**Bos taurus SMNDC1 Survival of motor neuron-related-splicing factor 30**

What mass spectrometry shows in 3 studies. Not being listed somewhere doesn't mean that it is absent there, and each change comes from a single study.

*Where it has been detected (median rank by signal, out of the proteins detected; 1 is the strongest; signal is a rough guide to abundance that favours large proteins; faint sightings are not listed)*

  myoblasts	#1300 of 4800 (1 study)
  blastocyst	#1300 of 2000 (1 study)
  testis	#2000 of 4400 (1 study)